PHO85 (Cyclin-dependent protein kinase PHO85) in Saccharomyces cerevisiae [P17157]

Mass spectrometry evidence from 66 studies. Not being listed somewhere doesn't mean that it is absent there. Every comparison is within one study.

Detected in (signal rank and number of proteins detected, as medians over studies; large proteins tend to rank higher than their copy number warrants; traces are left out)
- cultured cells; rank 1300 of 3400 (62 studies, middle half 1100 to 1500)
- meiotic cells; rank 1300 of 2600 (1 study)
- colonies; rank 1700 of 2500 (1 study)

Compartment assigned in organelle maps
- nucleus; yeast cells

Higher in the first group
- nitrogen limitation (C/N 30) vs carbon limitation — Saccharomyces cerevisiae chemostat cultures at dilution rate 0.2 per hour — 1.8x (n=2)
- nitrogen limitation (C/N 50) vs carbon limitation — Saccharomyces cerevisiae chemostat cultures at dilution rate 0.2 per hour — 2.2x (n=2)
- nitrogen limitation (C/N 115) vs carbon limitation — Saccharomyces cerevisiae chemostat cultures at dilution rate 0.2 per hour — 2.1x (n=2)
- Zeocin vs untreated, in wild-type cells — chromatin fraction of alpha-factor G1-arrested Saccharomyces cerevisiae cells — 1.3x (n=3)
- 37 °C for 60 min vs 25 °C, Hsf1-depleted Msn2/4-deleted cells — Saccharomyces cerevisiae cells — 2.4x (n=3)
- ethanol vs glucose as carbon source, wild type — Saccharomyces cerevisiae cells — 1.7x (n=4)

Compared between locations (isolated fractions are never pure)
- Rtn1-isolated ER membranes vs whole cell lysate — Saccharomyces cerevisiae cells expressing Rtn1 bait grown in SCD complete medium — 1.3x higher (n=3)

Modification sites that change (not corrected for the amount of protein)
- T17 phosphorylation (P17157): nitrogen starvation vs exponential growth, wild type — Saccharomyces cerevisiae wild-type cells grown in synthetic dextrose complete medium — 1.8x lower (n=6)